SAUSA300_1042 (DNA polymerase beta), Staphylococcus aureus

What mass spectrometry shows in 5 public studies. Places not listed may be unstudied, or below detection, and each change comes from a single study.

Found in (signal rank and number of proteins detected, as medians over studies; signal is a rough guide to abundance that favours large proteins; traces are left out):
cultured cells	#750 of 1500 (5 studies, 100 to 1100)

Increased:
6 µM L15 (5 h) vs DMSO, in Staphylococcus aureus USA300 Lac (JE2) cells: 2.2-fold (n=4)

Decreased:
growth on bovine serum vs growth on BHI, in Staphylococcus aureus JE2 (MRSA) cultures grown on agar: 2.2-fold (n=5)
growth in milk vs growth on BHI, in Staphylococcus aureus JE2 (MRSA) cultures grown on agar: 2.1-fold (n=5)